BT_4001 – Putative chromosome partitioning protein parB, Bacteroides thetaiotaomicron

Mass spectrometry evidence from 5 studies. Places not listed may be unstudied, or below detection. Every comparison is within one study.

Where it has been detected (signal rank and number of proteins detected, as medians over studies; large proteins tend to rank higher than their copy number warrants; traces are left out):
cultured cells (Bacteroides thetaiotaomicron with Agathobacter rectalis)  #540 of 2000 (1 study)
cultured cells  #580 of 1900 (4 studies, 540 to 860)

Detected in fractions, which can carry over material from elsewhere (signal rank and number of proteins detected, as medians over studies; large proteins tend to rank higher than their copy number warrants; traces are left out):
cultured cells, membranes  #440 of 3200 (1 study)